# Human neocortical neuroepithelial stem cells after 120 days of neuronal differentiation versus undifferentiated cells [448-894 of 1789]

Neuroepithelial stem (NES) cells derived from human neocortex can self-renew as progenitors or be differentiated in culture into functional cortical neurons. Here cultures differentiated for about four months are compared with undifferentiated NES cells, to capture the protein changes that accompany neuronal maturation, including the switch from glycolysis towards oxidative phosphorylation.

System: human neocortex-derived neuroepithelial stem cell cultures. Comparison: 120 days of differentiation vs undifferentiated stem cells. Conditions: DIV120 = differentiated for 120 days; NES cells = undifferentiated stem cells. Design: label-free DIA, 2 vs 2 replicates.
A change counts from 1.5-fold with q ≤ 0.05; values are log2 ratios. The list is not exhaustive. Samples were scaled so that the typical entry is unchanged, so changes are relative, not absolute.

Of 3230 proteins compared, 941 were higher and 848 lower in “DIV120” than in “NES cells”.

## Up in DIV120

| Gene | Protein | Log2 ratio |
| --- | --- | --- |
| NPC2 | NPC intracellular cholesterol transporter 2 | +2.0 |
| UBE2Z | Ubiquitin-conjugating enzyme E2 Z | +2.0 |
| DBT | Lipoamide acyltransferase component of branched-chain alpha-keto acid dehydrogenase complex, mitochondrial | +2.0 |
| MACROD1 | ADP-ribose glycohydrolase MACROD1 | +2.0 |
| ARL8B | ADP-ribosylation factor-like protein 8B | +2.0 |
| PCYOX1 | Prenylcysteine oxidase 1 | +2.0 |
| VANGL2 | Vang-like protein 2 | +2.0 |
| ERLIN2 | Erlin-2 | +2.0 |
| ALDH7A1 | Alpha-aminoadipic semialdehyde dehydrogenase | +2.0 |
| PRDX5 | Peroxiredoxin-5, mitochondrial | +2.0 |
| ACSF3 | Malonate--CoA ligase ACSF3, mitochondrial | +2.0 |
| MAP1A | Microtubule-associated protein 1A | +2.0 |
| ARL8A | ADP-ribosylation factor-like protein 8A | +2.0 |
| ACADSB | Short/branched chain specific acyl-CoA dehydrogenase, mitochondrial | +2.0 |
| SLC30A9 | Proton-coupled zinc antiporter SLC30A9, mitochondrial | +2.0 |
| RAB23 | Ras-related protein Rab-23 | +2.0 |
| NBEA | Neurobeachin | +2.0 |
| HEXA | Beta-hexosaminidase subunit alpha | +2.0 |
| SLC25A20 | Mitochondrial carnitine/acylcarnitine carrier protein | +2.0 |
| MCCC2 | Methylcrotonoyl-CoA carboxylase beta chain, mitochondrial | +2.0 |
| GSN | Gelsolin | +2.0 |
| HMGCL | Hydroxymethylglutaryl-CoA lyase, mitochondrial | +2.0 |
| ABCC1 | Multidrug resistance-associated protein 1 | +2.0 |
| PALM | Paralemmin-1 | +1.9 |
| GSTT2 | Glutathione S-transferase theta-2 | +1.9 |
| OSGEP | tRNA N6-adenosine threonylcarbamoyltransferase | +1.9 |
| HDGFL3 | Hepatoma-derived growth factor-related protein 3 | +1.9 |
| RAB30 | Ras-related protein Rab-30 | +1.9 |
| UFSP2 | Ufm1-specific protease 2 | +1.9 |
| CYB5R1 | NADH-cytochrome b5 reductase 1 | +1.9 |
| TMT1A | Thiol S-methyltransferase TMT1A | +1.9 |
| TMX4 | Thioredoxin-related transmembrane protein 4 | +1.9 |
| GALM | Galactose mutarotase | +1.9 |
| HK1 | Hexokinase-1 | +1.9 |
| CBR1 | Carbonyl reductase [NADPH] 1 | +1.9 |
| PTPRZ1 | Receptor-type tyrosine-protein phosphatase zeta | +1.9 |
| CTSD | Cathepsin D | +1.9 |
| PPT1 | Palmitoyl-protein thioesterase 1 | +1.9 |
| PRDX6 | Peroxiredoxin-6 | +1.9 |
| SLC16A1 | Monocarboxylate transporter 1 | +1.9 |
| DCXR | L-xylulose reductase | +1.9 |
| EXOG | Nuclease EXOG, mitochondrial | +1.9 |
| PLEKHA7 | Pleckstrin homology domain-containing family A member 7 | +1.9 |
| IARS2 | Isoleucine--tRNA ligase, mitochondrial | +1.9 |
| HEXB | Beta-hexosaminidase subunit beta | +1.9 |
| PLEC | Plectin | +1.9 |
| SLC27A1 | Long-chain fatty acid transport protein 1 | +1.8 |
| SLC25A13 | Electrogenic aspartate/glutamate antiporter SLC25A13, mitochondrial | +1.8 |
| SIRT5 | NAD-dependent protein deacylase sirtuin-5, mitochondrial | +1.8 |
| MIPEP | Mitochondrial intermediate peptidase | +1.8 |
| DPYS | Dihydropyrimidinase | +1.8 |
| DNAJB2 | DnaJ homolog subfamily B member 2 | +1.8 |
| NPTN | Neuroplastin | +1.8 |
| DNAH6 | Dynein axonemal heavy chain 6 | +1.8 |
| GJA1 | Gap junction alpha-1 protein | +1.8 |
| IDH3A | Isocitrate dehydrogenase [NAD] subunit alpha, mitochondrial | +1.8 |
| ECH1 | Delta(3,5)-Delta(2,4)-dienoyl-CoA isomerase, mitochondrial | +1.8 |
| GLUD1 | Glutamate dehydrogenase 1, mitochondrial | +1.8 |
| MBOAT7 | Membrane-bound acylglycerophosphatidylinositol O-acyltransferase MBOAT7 | +1.8 |
| PLGRKT | Plasminogen receptor (KT) | +1.8 |
| AKR7A2 | Aflatoxin B1 aldehyde reductase member 2 | +1.8 |
| PRAF2 | PRA1 family protein 2 | +1.8 |
| GNAI1 | Guanine nucleotide-binding protein G(i) subunit alpha-1 | +1.8 |
| PHPT1 | 14 kDa phosphohistidine phosphatase | +1.8 |
| CD81 | CD81 antigen | +1.8 |
| ATP5PD | ATP synthase peripheral stalk subunit d, mitochondrial | +1.8 |
| MACROH2A2 | Core histone macro-H2A.2 | +1.8 |
| HINT3 | Adenosine 5'-monophosphoramidase HINT3 | +1.7 |
| GLIPR2 | Golgi-associated plant pathogenesis-related protein 1 | +1.7 |
| JAM2 | Junctional adhesion molecule B | +1.7 |
| GATD3 | Glutamine amidotransferase-like class 1 domain-containing protein 3, mitochondrial | +1.7 |
| APPL2 | DCC-interacting protein 13-beta | +1.7 |
| MT-ATP6 | ATP synthase F(0) complex subunit a | +1.7 |
| TMEM192 | Transmembrane protein 192 | +1.7 |
| AMDHD2 | N-acetylglucosamine-6-phosphate deacetylase | +1.7 |
| PDPR | Pyruvate dehydrogenase phosphatase regulatory subunit, mitochondrial | +1.7 |
| RP2 | Protein XRP2 | +1.7 |
| SDC2 | Syndecan-2 | +1.7 |
| ERLEC1 | Endoplasmic reticulum lectin 1 | +1.7 |
| NNT | NAD(P) transhydrogenase, mitochondrial | +1.7 |
| AKR7L | Aflatoxin B1 aldehyde reductase member 4 | +1.7 |
| HSPE1 | 10 kDa heat shock protein, mitochondrial | +1.7 |
| CELSR1 | Cadherin EGF LAG seven-pass G-type receptor 1 | +1.7 |
| AGK | Acylglycerol kinase, mitochondrial | +1.7 |
| HAGH | Hydroxyacylglutathione hydrolase, mitochondrial | +1.7 |
| ATP2B4 | Plasma membrane calcium-transporting ATPase 4 | +1.7 |
| LARS2 | Leucine--tRNA ligase, mitochondrial | +1.7 |
| COX7A2L | Cytochrome c oxidase subunit 7A2-like, mitochondrial | +1.7 |
| SPR | Sepiapterin reductase | +1.7 |
| ATP5F1D | ATP synthase F(1) complex subunit delta, mitochondrial | +1.7 |
| NCAM1 | Neural cell adhesion molecule 1 | +1.7 |
| ATAT1 | Alpha-tubulin N-acetyltransferase 1 | +1.6 |
| SUCLA2 | Succinate--CoA ligase [ADP-forming] subunit beta, mitochondrial | +1.6 |
| MICOS13 | MICOS complex subunit MIC13 | +1.6 |
| ATP5MK | ATP synthase F(0) complex subunit k, mitochondrial | +1.6 |
| IDH3G | Isocitrate dehydrogenase [NAD] subunit gamma, mitochondrial | +1.6 |
| ECI1 | Enoyl-CoA delta isomerase 1, mitochondrial | +1.6 |
| HK2 | Hexokinase-2 | +1.6 |
| TP53BP1 | TP53-binding protein 1 | +1.6 |
| SCCPDH | Saccharopine dehydrogenase-like oxidoreductase | +1.6 |
| SDSL | Serine dehydratase-like | +1.6 |
| TFAM | Transcription factor A, mitochondrial | +1.6 |
| NDUFA4 | Cytochrome c oxidase subunit NDUFA4 | +1.6 |
| SIRT2 | NAD-dependent protein deacetylase sirtuin-2 | +1.6 |
| DHRS7B | Dehydrogenase/reductase SDR family member 7B | +1.6 |
| CMAS | N-acylneuraminate cytidylyltransferase | +1.6 |
| GGCX | Vitamin K-dependent gamma-carboxylase | +1.6 |
| GAB1 | GRB2-associated-binding protein 1 | +1.6 |
| PIR | Pirin | +1.6 |
| ATP5MF | ATP synthase F(0) complex subunit f, mitochondrial | +1.6 |
| RNF31 | E3 ubiquitin-protein ligase RNF31 | +1.6 |
| ATP5F1C | ATP synthase F(1) complex subunit gamma, mitochondrial | +1.6 |
| MMUT | Methylmalonyl-CoA mutase, mitochondrial | +1.6 |
| MECR | Enoyl-[acyl-carrier-protein] reductase, mitochondrial | +1.6 |
| MAP2 | Microtubule-associated protein 2 | +1.6 |
| SEPTIN10 | Septin-10 | +1.6 |
| CEP43 | Centrosomal protein 43 | +1.6 |
| OXCT1 | Succinyl-CoA:3-ketoacid coenzyme A transferase 1, mitochondrial | +1.6 |
| GUK1 | Guanylate kinase | +1.6 |
| MTCH1 | Mitochondrial carrier homolog 1 | +1.6 |
| CACNA2D1 | Voltage-dependent calcium channel subunit alpha-2/delta-1 | +1.6 |
| INPP5A | Inositol polyphosphate-5-phosphatase A | +1.6 |
| SNRPA | U1 small nuclear ribonucleoprotein A | +1.6 |
| DPY19L1 | Protein C-mannosyl-transferase DPY19L1 | +1.6 |
| SURF1 | Surfeit locus protein 1 | +1.6 |
| FUNDC2 | FUN14 domain-containing protein 2 | +1.6 |
| ECHS1 | Enoyl-CoA hydratase, mitochondrial | +1.6 |
| THYN1 | Thymocyte nuclear protein 1 | +1.6 |
| SFXN3 | Sideroflexin-3 | +1.6 |
| GCDH | Glutaryl-CoA dehydrogenase, mitochondrial | +1.6 |
| EML2 | Echinoderm microtubule-associated protein-like 2 | +1.6 |
| SCARB2 | Lysosome membrane protein 2 | +1.6 |
| DHRS1 | Dehydrogenase/reductase SDR family member 1 | +1.6 |
| QRSL1 | Glutamyl-tRNA(Gln) amidotransferase subunit A, mitochondrial | +1.6 |
| SRI | Sorcin | +1.6 |
| ACP2 | Lysosomal acid phosphatase | +1.6 |
| LGALS3BP | Galectin-3-binding protein | +1.6 |
| AP1S1 | AP-1 complex subunit sigma-1A | +1.5 |
| MTCH2 | Mitochondrial carrier homolog 2 | +1.5 |
| NUDT12 | NAD-capped RNA hydrolase NUDT12 | +1.5 |
| ACOT1 | Acyl-coenzyme A thioesterase 1 | +1.5 |
| IDH3B | Isocitrate dehydrogenase [NAD] subunit beta, mitochondrial | +1.5 |
| MT-CO2 | Cytochrome c oxidase subunit 2 | +1.5 |
| HK3 | Hexokinase-3 | +1.5 |
| TTC21B | Tetratricopeptide repeat protein 21B | +1.5 |
| CKB | Creatine kinase B-type | +1.5 |
| TMED4 | Transmembrane emp24 domain-containing protein 4 | +1.5 |
| ATP5PO | ATP synthase peripheral stalk subunit OSCP, mitochondrial | +1.5 |
| GNL1 | Guanine nucleotide-binding protein-like 1 | +1.5 |
| TMEM126A | Transmembrane protein 126A | +1.5 |
| ERMP1 | Endoplasmic reticulum metallopeptidase 1 | +1.5 |
| GSTT1 | Glutathione S-transferase theta-1 | +1.5 |
| TUBB4B | Tubulin beta-4B chain | +1.5 |
| ATL1 | Atlastin-1 | +1.5 |
| KDSR | 3-ketodihydrosphingosine reductase | +1.5 |
| EPPK1 | Epiplakin | +1.5 |
| TRIM3 | Tripartite motif-containing protein 3 | +1.5 |
| STIM1 | Stromal interaction molecule 1 | +1.5 |
| MPI | Mannose-6-phosphate isomerase | +1.5 |
| SORCS2 | VPS10 domain-containing receptor SorCS2 | +1.5 |
| TRIM25 | E3 ubiquitin/ISG15 ligase TRIM25 | +1.5 |
| UFL1 | E3 UFM1-protein ligase 1 | +1.5 |
| DST | Dystonin | +1.5 |
| ALDH2 | Aldehyde dehydrogenase, mitochondrial | +1.5 |
| ACOT6 | Acyl-coenzyme A thioesterase 6 | +1.5 |
| GGPS1 | Geranylgeranyl pyrophosphate synthase | +1.5 |
| MFN1 | Mitofusin-1 | +1.5 |
| GSTZ1 | Maleylacetoacetate isomerase | +1.5 |
| COX5B | Cytochrome c oxidase subunit 5B, mitochondrial | +1.5 |
| NEK7 | Serine/threonine-protein kinase Nek7 | +1.5 |
| CNP | 2',3'-cyclic-nucleotide 3'-phosphodiesterase | +1.5 |
| ATP5F1A | ATP synthase F(1) complex subunit alpha, mitochondrial | +1.5 |
| TUBB8 | Tubulin beta-8 chain | +1.5 |
| FYN | Tyrosine-protein kinase Fyn | +1.5 |
| PRDX3 | Thioredoxin-dependent peroxide reductase, mitochondrial | +1.5 |
| AFG3L2 | Mitochondrial inner membrane m-AAA protease component AFG3L2 | +1.5 |
| PSPH | Phosphoserine phosphatase | +1.5 |
| FAHD2B | Oxaloacetate tautomerase FAHD2B, mitochondrial | +1.5 |
| STK33 | Serine/threonine-protein kinase 33 | +1.5 |
| WASF2 | Actin-binding protein WASF2 | +1.5 |
| CRYAB | Alpha-crystallin B chain | +1.5 |
| ITGA6 | Integrin alpha-6 | +1.5 |
| LAMP1 | Lysosome-associated membrane glycoprotein 1 | +1.5 |
| HARS2 | Histidine--tRNA ligase, mitochondrial | +1.5 |
| ERI3 | ERI1 exoribonuclease 3 | +1.5 |
| PGAM4 | Probable phosphoglycerate mutase 4 | +1.5 |
| SCAMP1 | Secretory carrier-associated membrane protein 1 | +1.5 |
| FGF2 | Fibroblast growth factor 2 | +1.5 |
| FAM120C | Constitutive coactivator of PPAR-gamma-like protein 2 | +1.5 |
| SUCLG1 | Succinate--CoA ligase [ADP/GDP-forming] subunit alpha, mitochondrial | +1.5 |
| GNAL | Guanine nucleotide-binding protein G(olf) subunit alpha | +1.5 |
| FAHD1 | Oxaloacetate tautomerase FAHD1, mitochondrial | +1.5 |
| FBXL20 | F-box/LRR-repeat protein 20 | +1.4 |
| PIP4P2 | Type 2 phosphatidylinositol 4,5-bisphosphate 4-phosphatase | +1.4 |
| TKFC | Triokinase/FMN cyclase | +1.4 |
| ETFDH | Electron transfer flavoprotein-ubiquinone oxidoreductase, mitochondrial | +1.4 |
| CXADR | Coxsackievirus and adenovirus receptor | +1.4 |
| IFT27 | Intraflagellar transport protein 27 homolog | +1.4 |
| PURB | Transcriptional regulator protein Pur-beta | +1.4 |
| COX5A | Cytochrome c oxidase subunit 5A, mitochondrial | +1.4 |
| UQCRB | Cytochrome b-c1 complex subunit 7 | +1.4 |
| ATP2B1 | Plasma membrane calcium-transporting ATPase 1 | +1.4 |
| GMPR2 | GMP reductase 2 | +1.4 |
| TMEM11 | Transmembrane protein 11, mitochondrial | +1.4 |
| SPTBN1 | Spectrin beta chain, non-erythrocytic 1 | +1.4 |
| CLASP2 | CLIP-associating protein 2 | +1.4 |
| ATP5F1B | ATP synthase F(1) complex subunit beta, mitochondrial | +1.4 |
| SYVN1 | E3 ubiquitin-protein ligase synoviolin | +1.4 |
| ARMC1 | Armadillo repeat-containing protein 1 | +1.4 |
| METAP2 | Methionine aminopeptidase 2 | +1.4 |
| RDH14 | Retinol dehydrogenase 14 | +1.4 |
| CLCC1 | Chloride channel CLIC-like protein 1 | +1.4 |
| PFN2 | Profilin-2 | +1.4 |
| CRAT | Carnitine O-acetyltransferase | +1.4 |
| SUMF2 | Inactive C-alpha-formylglycine-generating enzyme 2 | +1.4 |
| SOD1 | Superoxide dismutase [Cu-Zn] | +1.4 |
| VAT1 | Synaptic vesicle membrane protein VAT-1 homolog | +1.4 |
| BSG | Basigin | +1.4 |
| SLC25A25 | Mitochondrial adenyl nucleotide antiporter SLC25A25 | +1.4 |
| BCAS3 | BCAS3 microtubule associated cell migration factor | +1.4 |
| IDS | Iduronate 2-sulfatase | +1.4 |
| ATPAF2 | ATP synthase mitochondrial F1 complex assembly factor 2 | +1.4 |
| ACSS3 | Acyl-CoA synthetase short-chain family member 3, mitochondrial | +1.4 |

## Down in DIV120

| Gene | Protein | Log2 ratio |
| --- | --- | --- |
| ILK | Scaffold protein ILK | -1.4 |
| WDR41 | WD repeat-containing protein 41 | -1.4 |
| SH3GLB2 | Endophilin-B2 | -1.4 |
| DTYMK | Thymidylate kinase | -1.4 |
| PFAS | Phosphoribosylformylglycinamidine synthase | -1.4 |
| PLCG1 | 1-phosphatidylinositol 4,5-bisphosphate phosphodiesterase gamma-1 | -1.4 |
| FAM114A1 | Protein NOXP20 | -1.4 |
| MSI1 | RNA-binding protein Musashi homolog 1 | -1.4 |
| FNDC3B | Fibronectin type III domain-containing protein 3B | -1.4 |
| PDCD4 | Programmed cell death protein 4 | -1.4 |
| ECPAS | Proteasome adapter and scaffold protein ECM29 | -1.4 |
| MYO9B | Unconventional myosin-IXb | -1.4 |
| P3H1 | Prolyl 3-hydroxylase 1 | -1.4 |
| RCN1 | Reticulocalbin-1 | -1.4 |
| RBM14 | RNA-binding protein 14 | -1.4 |
| PDXDC1 | Pyridoxal-dependent decarboxylase domain-containing protein 1 | -1.4 |
| ROCK2 | Rho-associated protein kinase 2 | -1.4 |
| NOP2 | 28S rRNA (cytosine(4447)-C(5))-methyltransferase | -1.4 |
| YTHDF2 | YTH domain-containing family protein 2 | -1.4 |
| DNMT1 | DNA (cytosine-5)-methyltransferase 1 | -1.4 |
| FKBP15 | FK506-binding protein 15 | -1.4 |
| TNPO3 | Transportin-3 | -1.4 |
| PPA1 | Inorganic pyrophosphatase | -1.4 |
| EDF1 | Endothelial differentiation-related factor 1 | -1.4 |
| S100A13 | Protein S100-A13 | -1.4 |
| UBR7 | Putative E3 ubiquitin-protein ligase UBR7 | -1.4 |
| RFC4 | Replication factor C subunit 4 | -1.4 |
| CLIC4 | Chloride intracellular channel protein 4 | -1.4 |
| MTHFD1 | C-1-tetrahydrofolate synthase, cytoplasmic | -1.4 |
| EIF6 | Eukaryotic translation initiation factor 6 | -1.4 |
| RBBP7 | Histone-binding protein RBBP7 | -1.4 |
| CBL | E3 ubiquitin-protein ligase CBL | -1.4 |
| CADM4 | Cell adhesion molecule 4 | -1.4 |
| FLOT2 | Flotillin-2 | -1.3 |
| STK39 | STE20/SPS1-related proline-alanine-rich protein kinase | -1.3 |
| NTMT1 | N-terminal Xaa-Pro-Lys N-methyltransferase 1 | -1.3 |
| ARHGDIA | Rho GDP-dissociation inhibitor 1 | -1.3 |
| PITPNB | Phosphatidylinositol transfer protein beta isoform | -1.3 |
| ARPC1B | Actin-related protein 2/3 complex subunit 1B | -1.3 |
| PABPC4 | Polyadenylate-binding protein 4 | -1.3 |
| PARVA | Alpha-parvin | -1.3 |
| EXOSC1 | Exosome complex component CSL4 | -1.3 |
| EXOSC6 | Exosome complex component MTR3 | -1.3 |
| HOOK3 | Protein Hook homolog 3 | -1.3 |
| ADSL | Adenylosuccinate lyase | -1.3 |
| TBPL1 | TATA box-binding protein-like 1 | -1.3 |
| MAGED1 | Melanoma-associated antigen D1 | -1.3 |
| PAPSS1 | Bifunctional 3'-phosphoadenosine 5'-phosphosulfate synthase 1 | -1.3 |
| RAB34 | Ras-related protein Rab-34 | -1.3 |
| TXLNA | Alpha-taxilin | -1.3 |
| NSDHL | Sterol-4-alpha-carboxylate 3-dehydrogenase, decarboxylating | -1.3 |
| PFDN2 | Prefoldin subunit 2 | -1.3 |
| ALYREF | THO complex subunit 4 | -1.3 |
| NT5DC2 | 5'-nucleotidase domain-containing protein 2 | -1.3 |
| SMARCA4 | SWI/SNF-related matrix-associated actin-dependent regulator of chromatin subfamily A member 4 | -1.3 |
| SURF4 | Surfeit locus protein 4 | -1.3 |
| BOLA2 | BolA-like protein 2 | -1.3 |
| PUM3 | Pumilio homolog 3 | -1.3 |
| FLII | Protein flightless-1 homolog | -1.3 |
| MTMR6 | Phosphatidylinositol-3,5-bisphosphate 3-phosphatase MTMR6 | -1.3 |
| H1-2 | Histone H1.2 | -1.3 |
| HMOX2 | Heme oxygenase 2 | -1.3 |
| IGF2R | Cation-independent mannose-6-phosphate receptor | -1.3 |
| CNBP | CCHC-type zinc finger nucleic acid binding protein | -1.3 |
| RPS27 | Small ribosomal subunit protein eS27 | -1.3 |
| NXN | Nucleoredoxin | -1.3 |
| ERI1 | 3'-5' exoribonuclease 1 | -1.3 |
| UBE2I | SUMO-conjugating enzyme UBC9 | -1.3 |
| PNN | Pinin | -1.3 |
| SLK | STE20-like serine/threonine-protein kinase | -1.3 |
| RTF1 | RNA polymerase-associated protein RTF1 homolog | -1.3 |
| PPM1G | Protein phosphatase 1G | -1.3 |
| WDR1 | WD repeat-containing protein 1 | -1.3 |
| BBS1 | BBSome complex member BBS1 | -1.3 |
| CLASP1 | CLIP-associating protein 1 | -1.3 |
| UGGT2 | UDP-glucose:glycoprotein glucosyltransferase 2 | -1.3 |
| GTPBP4 | GTP-binding protein 4 | -1.2 |
| CAST | Calpastatin | -1.2 |
| EXOSC9 | Exosome complex component RRP45 | -1.2 |
| NAA15 | N-alpha-acetyltransferase 15, NatA auxiliary subunit | -1.2 |
| TANC1 | Protein TANC1 | -1.2 |
| PPP1R12A | Protein phosphatase 1 regulatory subunit 12A | -1.2 |
| MAP7D1 | MAP7 domain-containing protein 1 | -1.2 |
| EIF3A | Eukaryotic translation initiation factor 3 subunit A | -1.2 |
| DUT | Deoxyuridine 5'-triphosphate nucleotidohydrolase, mitochondrial | -1.2 |
| XPO5 | Exportin-5 | -1.2 |
| UROD | Uroporphyrinogen decarboxylase | -1.2 |
| CSNK1A1 | Casein kinase I isoform alpha | -1.2 |
| NR2C2AP | Nuclear receptor 2C2-associated protein | -1.2 |
| NUMA1 | Nuclear mitotic apparatus protein 1 | -1.2 |
| EEF1B2 | Elongation factor 1-beta | -1.2 |
| CCT6B | T-complex protein 1 subunit zeta-2 | -1.2 |
| NCEH1 | Neutral cholesterol ester hydrolase 1 | -1.2 |
| SERBP1 | SERPINE1 mRNA-binding protein 1 | -1.2 |
| KPNB1 | Importin subunit beta-1 | -1.2 |
| CLIC1 | Chloride intracellular channel protein 1 | -1.2 |
| CARM1 | Histone-arginine methyltransferase CARM1 | -1.2 |
| GMDS | GDP-mannose 4,6 dehydratase | -1.2 |
| LCP1 | Plastin-2 | -1.2 |
| LYPLA1 | Acyl-protein thioesterase 1 | -1.2 |
| SYNGR2 | Synaptogyrin-2 | -1.2 |
| GGA2 | ADP-ribosylation factor-binding protein GGA2 | -1.2 |
| IDI1 | Isopentenyl-diphosphate Delta-isomerase 1 | -1.2 |
| CLIP1 | CAP-Gly domain-containing linker protein 1 | -1.2 |
| PDS5A | Sister chromatid cohesion protein PDS5 homolog A | -1.2 |
| MYO1B | Unconventional myosin-Ib | -1.2 |
| PRTFDC1 | Phosphoribosyltransferase domain-containing protein 1 | -1.2 |
| MAPK14 | Mitogen-activated protein kinase 14 | -1.2 |
| CBFB | Core-binding factor subunit beta | -1.2 |
| P4HB | Protein disulfide-isomerase | -1.2 |
| MYH10 | Myosin-10 | -1.2 |
| VBP1 | Prefoldin subunit 3 | -1.2 |
| HEBP2 | Heme-binding protein 2 | -1.2 |
| STK24 | Serine/threonine-protein kinase 24 | -1.2 |
| TUBB | Tubulin beta chain | -1.2 |
| ANP32B | Acidic leucine-rich nuclear phosphoprotein 32 family member B | -1.2 |
| MTREX | Exosome RNA helicase MTR4 | -1.2 |
| SEC24D | Protein transport protein Sec24D | -1.2 |
| PPP6R3 | Serine/threonine-protein phosphatase 6 regulatory subunit 3 | -1.2 |
| PPP1CA | Serine/threonine-protein phosphatase PP1-alpha catalytic subunit | -1.2 |
| VPS37A | Vacuolar protein sorting-associated protein 37A | -1.2 |
| BLVRA | Biliverdin reductase A | -1.2 |
| CCT5 | T-complex protein 1 subunit epsilon | -1.2 |
| SRPRA | Signal recognition particle receptor subunit alpha | -1.2 |
| ANP32A | Acidic leucine-rich nuclear phosphoprotein 32 family member A | -1.2 |
| NME2 | Nucleoside diphosphate kinase B | -1.2 |
| KIF1A | Kinesin-like protein KIF1A | -1.2 |
| KIF1B | Kinesin-like protein KIF1B | -1.2 |
| TARS1 | Threonine--tRNA ligase 1, cytoplasmic | -1.2 |
| CAD | Multifunctional protein CAD | -1.2 |
| PA2G4 | Proliferation-associated protein 2G4 | -1.2 |
| CAPRIN1 | Caprin-1 | -1.2 |
| PDLIM2 | PDZ and LIM domain protein 2 | -1.2 |
| PPP2CA | Serine/threonine-protein phosphatase 2A catalytic subunit alpha isoform | -1.2 |
| PTPRM | Receptor-type tyrosine-protein phosphatase mu | -1.2 |
| MMS19 | MMS19 nucleotide excision repair protein homolog | -1.2 |
| TNKS1BP1 | 182 kDa tankyrase-1-binding protein | -1.2 |
| MAGOHB | Protein mago nashi homolog 2 | -1.2 |
| MYOF | Myoferlin | -1.1 |
| EIF2A | Eukaryotic translation initiation factor 2A | -1.1 |
| MSH2 | DNA mismatch repair protein Msh2 | -1.1 |
| TBCE | Tubulin-specific chaperone E | -1.1 |
| STIP1 | Stress-induced-phosphoprotein 1 | -1.1 |
| EEF2 | Elongation factor 2 | -1.1 |
| CRTAP | Cartilage-associated protein | -1.1 |
| TAF15 | TATA-binding protein-associated factor 2N | -1.1 |
| PAIP1 | Polyadenylate-binding protein-interacting protein 1 | -1.1 |
| PPP4C | Serine/threonine-protein phosphatase 4 catalytic subunit | -1.1 |
| WDR33 | pre-mRNA 3' end processing protein WDR33 | -1.1 |
| SMARCD1 | SWI/SNF-related matrix-associated actin-dependent regulator of chromatin subfamily D member 1 | -1.1 |
| RFC3 | Replication factor C subunit 3 | -1.1 |
| NUMBL | Numb-like protein | -1.1 |
| CCT6A | T-complex protein 1 subunit zeta | -1.1 |
| PCID2 | PCI domain-containing protein 2 | -1.1 |
| CDC37 | Hsp90 co-chaperone Cdc37 | -1.1 |
| IPO7 | Importin-7 | -1.1 |
| CSTF2 | Cleavage stimulation factor subunit 2 | -1.1 |
| PPP2R5D | Serine/threonine-protein phosphatase 2A 56 kDa regulatory subunit delta isoform | -1.1 |
| NRDC | Nardilysin | -1.1 |
| RWDD1 | RWD domain-containing protein 1 | -1.1 |
| NME1 | Nucleoside diphosphate kinase A | -1.1 |
| OSBPL8 | Oxysterol-binding protein-related protein 8 | -1.1 |
| SGTA | Small glutamine-rich tetratricopeptide repeat-containing protein alpha | -1.1 |
| MAP4K5 | Mitogen-activated protein kinase kinase kinase kinase 5 | -1.1 |
| RBM4 | RNA-binding protein 4 | -1.1 |
| CACNA2D2 | Voltage-dependent calcium channel subunit alpha-2/delta-2 | -1.1 |
| EPB41L2 | Band 4.1-like protein 2 | -1.1 |
| EIF3F | Eukaryotic translation initiation factor 3 subunit F | -1.1 |
| RNF40 | E3 ubiquitin-protein ligase BRE1B | -1.1 |
| VRK1 | Serine/threonine-protein kinase VRK1 | -1.1 |
| TCAF1 | TRPM8 channel-associated factor 1 | -1.1 |
| TRO | Trophinin | -1.1 |
| PSMD5 | 26S proteasome non-ATPase regulatory subunit 5 | -1.1 |
| PDCD10 | Programmed cell death protein 10 | -1.1 |
| COPG1 | Coatomer subunit gamma-1 | -1.1 |
| NIN | Ninein | -1.1 |
| TLN1 | Talin-1 | -1.1 |
| ACSL3 | Fatty acid CoA ligase Acsl3 | -1.1 |
| NXF1 | Nuclear RNA export factor 1 | -1.1 |
| DDX3Y | ATP-dependent RNA helicase DDX3Y | -1.1 |
| FKBP4 | Peptidyl-prolyl cis-trans isomerase FKBP4 | -1.1 |
| ATG4B | Cysteine protease ATG4B | -1.1 |
| CBX3 | Chromobox protein homolog 3 | -1.1 |
| TWF2 | Twinfilin-2 | -1.1 |
| ATXN2L | Ataxin-2-like protein | -1.1 |
| EXOSC8 | Exosome complex component RRP43 | -1.1 |
| ROCK1 | Rho-associated protein kinase 1 | -1.1 |
| DIS3 | Exosome complex exonuclease RRP44 | -1.1 |
| PLS3 | Plastin-3 | -1.1 |
| RECQL | ATP-dependent DNA helicase Q1 | -1.1 |
| TPR | Nucleoprotein TPR | -1.0 |
| IDH1 | Isocitrate dehydrogenase [NADP] cytoplasmic | -1.0 |
| CWF19L1 | CWF19-like protein 1 | -1.0 |
| EIF4G2 | Eukaryotic translation initiation factor 4 gamma 2 | -1.0 |
| FSTL1 | Follistatin-related protein 1 | -1.0 |
| MPG | DNA-3-methyladenine glycosylase | -1.0 |
| LMAN2L | VIP36-like protein | -1.0 |
| NIBAN2 | Protein Niban 2 | -1.0 |
| MYBBP1A | Myb-binding protein 1A | -1.0 |
| HMBS | Porphobilinogen deaminase | -1.0 |
| SRPRB | Signal recognition particle receptor subunit beta | -1.0 |
| BTAF1 | TATA-binding protein-associated factor 172 | -1.0 |
| FLNA | Filamin-A | -1.0 |
| FAT1 | Protocadherin Fat 1 | -1.0 |
| MAP2K2 | Dual specificity mitogen-activated protein kinase kinase 2 | -1.0 |
| PRRC2C | Protein PRRC2C | -1.0 |
| MIB1 | E3 ubiquitin-protein ligase MIB1 | -1.0 |
| RPS15 | Small ribosomal subunit protein uS19 | -1.0 |
| CARS1 | Cysteine--tRNA ligase, cytoplasmic | -1.0 |
| RPL23 | Large ribosomal subunit protein uL14 | -1.0 |
| CFL1 | Cofilin-1 | -1.0 |
| RPS21 | Small ribosomal subunit protein eS21 | -1.0 |
| SYNE2 | Nesprin-2 | -1.0 |
| CORO1C | Coronin-1C | -1.0 |
| MANF | Mesencephalic astrocyte-derived neurotrophic factor | -1.0 |
| MRC2 | C-type mannose receptor 2 | -1.0 |
| RPL21 | Large ribosomal subunit protein eL21 | -1.0 |
| TOM1L2 | TOM1-like protein 2 | -1.0 |
| ELOA | Elongin-A | -1.0 |
| RANBP1 | Ran-specific GTPase-activating protein | -1.0 |
| AMPD2 | AMP deaminase 2 | -1.0 |
| AHNAK2 | Protein AHNAK2 | -1.0 |
| EXOSC4 | Exosome complex component RRP41 | -1.0 |
| ANP32CP | Putative uncharacterized protein ANP32CP | -1.0 |